== Danio rerio abcf2a ATP-binding cassette sub-family F member 2 ==

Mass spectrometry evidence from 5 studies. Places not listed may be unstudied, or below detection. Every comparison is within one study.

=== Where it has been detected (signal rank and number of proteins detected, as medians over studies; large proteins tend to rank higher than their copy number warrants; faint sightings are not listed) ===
• embryo: rank 260 of 3800 (1 study)
• PAC2 cells: rank 1400 of 6400 (1 study)
• atrium: rank 1700 of 5300 (1 study)
• ventricle: rank 1700 of 5000 (1 study)
• liver: rank 2500 of 5200 (1 study)
• larval trunk: rank 2900 of 5700 (1 study)

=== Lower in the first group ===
• zebrafish PAC2 embryonic cell line cultured cells | day 14 (stationary phase) vs day 8 (exponential phase) | 2x (n=4)
• zebrafish PAC2 embryonic cell line cultured cells | day 28 (late stationary phase) vs day 4 (early exponential phase) | 2.4x (n=3)
• zebrafish PAC2 embryonic cell line cultured cells | day 18 (early stationary phase) vs day 7 (mid-exponential phase) | 2.5x (n=3)